== SCO1796, Secreted protein in Streptomyces coelicolor ==

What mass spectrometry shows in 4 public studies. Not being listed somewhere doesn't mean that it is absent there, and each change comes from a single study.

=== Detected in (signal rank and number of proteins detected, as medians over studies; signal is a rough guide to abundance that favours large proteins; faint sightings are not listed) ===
  cultured cells  #320 of 1900 (4 studies, 120 to 600)

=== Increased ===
  mycelium of Streptomyces coelicolor M145 from batch fermentations | 41 h vs 29 h after inoculation (after vs before phosphate depletion) | 1.8× (n=3)

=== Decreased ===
  Streptomyces coelicolor colonies grown on SFM agar | strain 2H1A vs wild type | 1.5× (n=3)
  Streptomyces coelicolor colonies grown on SFM agar | strain 2H1I vs wild type | 1.8× (n=3)
  Streptomyces coelicolor colonies grown on SFM agar | strain 9H1A vs wild type | 2.2× (n=3)